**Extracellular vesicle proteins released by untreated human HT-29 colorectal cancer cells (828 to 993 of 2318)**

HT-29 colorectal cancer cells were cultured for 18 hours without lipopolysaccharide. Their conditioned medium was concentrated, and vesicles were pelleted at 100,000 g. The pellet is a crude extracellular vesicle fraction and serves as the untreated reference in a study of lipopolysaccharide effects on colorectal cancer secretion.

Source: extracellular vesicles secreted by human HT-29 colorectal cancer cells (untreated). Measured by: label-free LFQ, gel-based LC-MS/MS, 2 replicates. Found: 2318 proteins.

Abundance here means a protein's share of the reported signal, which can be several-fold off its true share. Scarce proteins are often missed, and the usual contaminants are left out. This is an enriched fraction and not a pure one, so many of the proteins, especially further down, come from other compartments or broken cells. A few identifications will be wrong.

Gene name	Protein name	Share (%)	Seen in	Annotated in
DOCK9	Dedicator of cytokinesis protein 9	0.012	2/2	endomembrane system
SCARB2	Lysosome membrane protein 2	0.012	2/2	lysosome
YKT6	Synaptobrevin homolog YKT6	0.012	2/2	cytoplasm and cytosol
HSPE1	10 kDa heat shock protein, mitochondrial	0.012	2/2	mitochondrion
PSMD7	26S proteasome non-ATPase regulatory subunit 7	0.012	2/2	
TPM1	Tropomyosin alpha-1 chain	0.012	2/2	cytoplasm and cytoskeleton
NOP56	Nucleolar protein 56	0.012	2/2	nucleus and nucleolus
PODXL	Podocalyxin	0.012	2/2	apical cell membrane and cell projection
NAP1L1	Nucleosome assembly protein 1-like 1	0.012	2/2	nucleus and melanosome
CEACAM1/CEACAM8	Cell adhesion molecule CEACAM1	0.012	2/2	cell membrane and lateral cell membrane
CD276	CD276 antigen	0.012	2/2	membrane
EIF3M	Eukaryotic translation initiation factor 3 subunit M	0.012	2/2	cytoplasm
ASS1	Argininosuccinate synthase	0.012	1/2	cytoplasm and cytosol
FEN1	Flap endonuclease 1	0.012	2/2	nucleus and nucleolus
M6PR	Cation-dependent mannose-6-phosphate receptor	0.012	2/2	lysosome
HLA-B	HLA class I histocompatibility antigen, B alpha chain	0.012	2/2	cell membrane and endoplasmic reticulum
SPINT2	Kunitz-type protease inhibitor 2	0.012	2/2	cell membrane and cytoplasm
TXNRD1	Thioredoxin reductase 1, cytoplasmic	0.012	2/2	cytoplasm and nucleus
PSPH	Phosphoserine phosphatase	0.012	2/2	cytoplasm and cytosol
GLB1/GLB1L	Beta-galactosidase	0.012	2/2	lysosome and cytoplasm
MCM3	DNA replication licensing factor MCM3	0.012	2/2	nucleus and chromosome
ACO1	Cytoplasmic aconitate hydratase	0.012	2/2	cytoplasm and cytosol
IGF2	Insulin-like growth factor 2	0.012	2/2	secreted
PHB1	Prohibitin 1	0.012	2/2	mitochondrion and nucleus
RAB13/RAB3C	Ras-related protein Rab-13	0.012	2/2	cell membrane and cytoplasmic vesicle membrane
EPS8L2	Epidermal growth factor receptor kinase substrate 8-like protein 2	0.012	2/2	cytoplasm and cell projection
NUDT21	Cleavage and polyadenylation specificity factor subunit 5	0.012	2/2	nucleus and cytoplasm
NAA15/NAA16	N-alpha-acetyltransferase 15, NatA auxiliary subunit	0.012	2/2	cytoplasm and nucleus
RHEB	GTP-binding protein Rheb	0.012	2/2	endomembrane system and lysosome
COMT	Catechol O-methyltransferase	0.011	1/2	cytoplasm and cell membrane
RPL23	Large ribosomal subunit protein uL14	0.011	2/2	cytoplasm
RPS24	Small ribosomal subunit protein eS24	0.011	2/2	cytoplasm and nucleus
MARK2	Serine/threonine-protein kinase MARK2	0.011	2/2	cell membrane and cytoplasm
MATR3	Matrin-3	0.011	2/2	nucleus
FGF19	Fibroblast growth factor 19	0.011	2/2	secreted
PMM2	Phosphomannomutase 2	0.011	2/2	cytoplasm
YBX1	Y-box-binding protein 1	0.011	2/2	cytoplasm and nucleus
RBP1	Retinol-binding protein 1	0.011	1/2	cytoplasm and lipid droplet
SLITRK6/SLITRK5	SLIT and NTRK-like protein 6	0.011	2/2	cell membrane
UBE2D2/UBE2D4	Ubiquitin-conjugating enzyme E2 D2	0.011	2/2	
AP1B1	AP-1 complex subunit beta-1	0.011	2/2	Golgi and cytoplasmic vesicle
AIMP1	Aminoacyl tRNA synthase complex-interacting multifunctional protein 1	0.011	2/2	nucleus and cytoplasm
AP2M1	AP-2 complex subunit mu	0.011	2/2	cell membrane and membrane
PSMD5	26S proteasome non-ATPase regulatory subunit 5	0.011	2/2	
NEU1	Sialidase-1	0.011	2/2	lysosome and cell membrane
EIF1AX	Eukaryotic translation initiation factor 1A, X-chromosomal	0.011	2/2	cytoplasm
MYADM	Myeloid-associated differentiation marker	0.011	2/2	membrane
VAMP3	Vesicle-associated membrane protein 3	0.011	2/2	early endosome membrane and recycling endosome membrane
GDI1	Rab GDP dissociation inhibitor alpha	0.011	2/2	cytoplasm and Golgi
AZGP1	Zinc-alpha-2-glycoprotein	0.011	2/2	secreted
CSNK2B	Casein kinase II subunit beta	0.011	2/2	nucleus
TPPP3	Tubulin polymerization-promoting protein family member 3	0.011	2/2	cytoplasm and cytoskeleton
CS	Citrate synthase, mitochondrial	0.011	2/2	mitochondrion
SNX6	Sorting nexin-6	0.011	2/2	early endosome and early endosome membrane
PARP4	Protein mono-ADP-ribosyltransferase PARP4	0.011	2/2	cytoplasm and nucleus
GPC4/GPC6	Glypican-4	0.011	2/2	cell membrane and secreted
PSMD12	26S proteasome non-ATPase regulatory subunit 12	0.011	2/2	
EEF1B2	Elongation factor 1-beta	0.011	2/2	
ERP29	Endoplasmic reticulum resident protein 29	0.011	2/2	endoplasmic reticulum and melanosome
EPPK1	Epiplakin	0.011	2/2	cytoplasm and cytoskeleton
S100A16	Protein S100-A16	0.011	2/2	nucleus and nucleolus
SHMT2	Serine hydroxymethyltransferase, mitochondrial	0.01	2/2	mitochondrion and cytoplasm
ASL	Argininosuccinate lyase	0.01	1/2	
CAPRIN1	Caprin-1	0.01	2/2	cytoplasm and cytoplasmic ribonucleoprotein granule
RAB21	Ras-related protein Rab-21	0.01	2/2	endoplasmic reticulum and Golgi
VAPA	Vesicle-associated membrane protein-associated protein A	0.01	2/2	endoplasmic reticulum and cell membrane
GGH	Gamma-glutamyl hydrolase	0.01	2/2	secreted and extracellular space
MOB4	MOB-like protein phocein	0.01	2/2	cytoplasm and perinuclear region
TSPAN15	Tetraspanin-15	0.01	2/2	cell membrane and late endosome membrane
PTMA	Prothymosin alpha	0.01	2/2	nucleus
HDAC2	Histone deacetylase 2	0.01	2/2	nucleus and cytoplasm
THBS1	Thrombospondin-1	0.01	2/2	secreted and cell surface
TTLL12	Tubulin--tyrosine ligase-like protein 12	0.01	2/2	cytoplasm and midbody
AK2	Adenylate kinase 2, mitochondrial	0.01	2/2	mitochondrion
PAK2	Serine/threonine-protein kinase PAK 2	0.01	2/2	cytoplasm and nucleus
DDX6	Probable ATP-dependent RNA helicase DDX6	0.01	2/2	cytoplasm and p-body
SCP2	Sterol carrier protein 2	0.01	2/2	peroxisome and cytoplasm
ESD	S-formylglutathione hydrolase	0.01	2/2	cytoplasm and cytoplasmic vesicle
IGF2R	Cation-independent mannose-6-phosphate receptor	0.01	2/2	Golgi and endosome membrane
H1-10	Histone H1.10	0.01	1/2	nucleus and chromosome
RPL31	Large ribosomal subunit protein eL31	0.01	1/2	cytoplasm
TFG	Protein TFG	0.01	2/2	endoplasmic reticulum
UBE2L3	Ubiquitin-conjugating enzyme E2 L3	0.01	2/2	nucleus and cytoplasm
BCAP31	B-cell receptor-associated protein 31	0.01	2/2	endoplasmic reticulum
CBX3	Chromobox protein homolog 3	0.01	2/2	nucleus
SERPINA5	Plasma serine protease inhibitor	0.01	1/2	secreted and extracellular space
CHST11	Carbohydrate sulfotransferase 11	0.01	1/2	Golgi
DPP7	Dipeptidyl peptidase 2	0.01	2/2	lysosome and cytoplasmic vesicle
PRPF8	Pre-mRNA-processing-splicing factor 8	0.01	2/2	nucleus
CSNK1G3	Casein kinase I isoform gamma-3	0.01	2/2	cytoplasm
TNPO1	Transportin-1	0.01	2/2	cytoplasm and nucleus
TOLLIP	Toll-interacting protein	0.01	2/2	cytoplasm and endosome
PPFIBP1	Liprin-beta-1	0.01	1/2	cytoplasm and cell cortex
MCM6	DNA replication licensing factor MCM6	0.01	2/2	nucleus and chromosome
SLC29A1	Equilibrative nucleoside transporter 1	0.01	2/2	basolateral cell membrane and apical cell membrane
ME1/ME3	NADP-dependent malic enzyme	0.01	2/2	cytoplasm
HMGCS1	Hydroxymethylglutaryl-CoA synthase, cytoplasmic	0.01	2/2	cytoplasm
DYNLL1	Dynein light chain 1, cytoplasmic	0.0099	2/2	cytoplasm and cytoskeleton
GOLGA7	Golgin subfamily A member 7	0.0099	2/2	Golgi
LIPG	Endothelial lipase	0.0099	2/2	secreted
PRPS1	Ribose-phosphate pyrophosphokinase 1	0.0098	2/2	
BTD	Biotinidase	0.0098	2/2	secreted and extracellular space
HSP90AB2P	Putative heat shock protein HSP 90-beta 2	0.0098	2/2	cytoplasm
SNRPD1	Small nuclear ribonucleoprotein Sm D1	0.0098	2/2	cytoplasm and cytosol
PPT1	Palmitoyl-protein thioesterase 1	0.0098	2/2	lysosome and secreted
PAFAH1B1	Platelet-activating factor acetylhydrolase IB subunit beta	0.0097	2/2	cytoplasm and cytoskeleton
RCC1	Regulator of chromosome condensation	0.0097	2/2	nucleus and chromosome
UNC45A	Protein unc-45 homolog A	0.0097	2/2	cytoplasm and perinuclear region
SLC5A3	Sodium/myo-inositol cotransporter	0.0097	2/2	apical cell membrane and basolateral cell membrane
IDE	Insulin-degrading enzyme	0.0097	2/2	cytoplasm and cytosol
LYPLA2	Acyl-protein thioesterase 2	0.0097	2/2	cytoplasm
PFDN2	Prefoldin subunit 2	0.0097	2/2	nucleus and cytoplasm
TES	Testin	0.0097	2/2	cytoplasm and cell junction
RAB23	Ras-related protein Rab-23	0.0097	2/2	cell membrane and cytoplasm
EIF3F	Eukaryotic translation initiation factor 3 subunit F	0.0096	2/2	cytoplasm
RAB1A	Ras-related protein Rab-1A	0.0096	2/2	Golgi and endoplasmic reticulum
PDLIM5	PDZ and LIM domain protein 5	0.0096	2/2	postsynaptic density and presynapse
TPP2	Tripeptidyl-peptidase 2	0.0096	2/2	cytoplasm and nucleus
RAD50	DNA repair protein RAD50	0.0095	2/2	nucleus and chromosome
GSTK1	Glutathione S-transferase kappa 1	0.0095	2/2	peroxisome
API5	Apoptosis inhibitor 5	0.0095	2/2	nucleus and cytoplasm
ACTR1A	Alpha-centractin	0.0095	2/2	cytoplasm and cytoskeleton
UPF1	Regulator of nonsense transcripts 1	0.0095	2/2	cytoplasm and p-body
GOLM1	Golgi membrane protein 1	0.0095	2/2	Golgi
ARRDC1	Arrestin domain-containing protein 1	0.0095	2/2	cell membrane
SF3A1	Splicing factor 3A subunit 1	0.0094	2/2	nucleus
CNBP	CCHC-type zinc finger nucleic acid binding protein	0.0094	2/2	nucleus and cytoplasm
PSMD1	26S proteasome non-ATPase regulatory subunit 1	0.0093	2/2	
FARSB	Phenylalanine--tRNA ligase beta subunit	0.0093	2/2	cytoplasm
PTP4A2	Protein tyrosine phosphatase type IVA 2	0.0092	2/2	cell membrane and early endosome
BAG2	BAG family molecular chaperone regulator 2	0.0092	2/2	
PKP2	Plakophilin-2	0.0092	2/2	nucleus and cell junction
EWSR1	RNA-binding protein EWS	0.0091	2/2	nucleus and cytoplasm
GALE	UDP-glucose 4-epimerase	0.0091	2/2	
CTSB	Cathepsin B	0.0091	2/2	lysosome and melanosome
SRSF6	Serine/arginine-rich splicing factor 6	0.0091	2/2	nucleus
TJP1	Tight junction protein 1	0.0091	2/2	cell membrane and cell junction
NOP58	Nucleolar protein 58	0.0091	2/2	nucleus and nucleolus
NACA	Nascent polypeptide-associated complex subunit alpha	0.0091	2/2	cytoplasm and nucleus
ERH	Enhancer of rudimentary homolog	0.009	2/2	nucleus
UTRN	Utrophin	0.009	2/2	postsynaptic cell membrane and cytoplasm
TMEM59	Transmembrane protein 59	0.009	2/2	late endosome membrane and lysosome
EIF3K	Eukaryotic translation initiation factor 3 subunit K	0.009	2/2	nucleus and cytoplasm
SUB1	Activated RNA polymerase II transcriptional coactivator p15	0.009	2/2	nucleus
STAMBP	STAM-binding protein	0.009	2/2	nucleus and membrane
MVB12A	Multivesicular body subunit 12A	0.009	2/2	cytoplasm and nucleus
PITPNB	Phosphatidylinositol transfer protein beta isoform	0.0089	2/2	Golgi and endoplasmic reticulum
MCM7	DNA replication licensing factor MCM7	0.0089	2/2	nucleus and chromosome
PRKAR2A/PRKAR2B	cAMP-dependent protein kinase type II-alpha regulatory subunit	0.0089	2/2	cytoplasm and cell membrane
BMP4	Bone morphogenetic protein 4	0.0089	2/2	secreted and extracellular space
PPP2CA	Serine/threonine-protein phosphatase 2A catalytic subunit alpha isoform	0.0089	2/2	cytoplasm and nucleus
GLRX3	Glutaredoxin-3	0.0089	2/2	cytoplasm and cytosol
HNRNPA0	Heterogeneous nuclear ribonucleoprotein A0	0.0088	2/2	nucleus
GLUD1	Glutamate dehydrogenase 1, mitochondrial	0.0088	2/2	mitochondrion and endoplasmic reticulum
CFH/CFHR1	Complement factor H	0.0088	1/2	secreted
XPNPEP1	Xaa-Pro aminopeptidase 1	0.0088	2/2	cytoplasm and cytosol
ETF1	Eukaryotic peptide chain release factor subunit 1	0.0088	2/2	cytoplasm
NIT2	Omega-amidase NIT2	0.0088	2/2	cytoplasm
ATP5F1B	ATP synthase F(1) complex subunit beta, mitochondrial	0.0088	2/2	mitochondrion
EML4	Echinoderm microtubule-associated protein-like 4	0.0088	2/2	cytoplasm and cytoskeleton
AK1/AK5	Adenylate kinase isoenzyme 1	0.0087	2/2	cytoplasm
GCLC	Glutamate--cysteine ligase catalytic subunit	0.0087	2/2	
TXNDC17	Thioredoxin domain-containing protein 17	0.0087	2/2	cytoplasm
RRM1	Ribonucleoside-diphosphate reductase large subunit	0.0087	2/2	cytoplasm
CMBL	Carboxymethylenebutenolidase homolog	0.0087	2/2	cytoplasm and cytosol
CAPN2	Calpain-2 catalytic subunit	0.0087	2/2	cytoplasm and cell membrane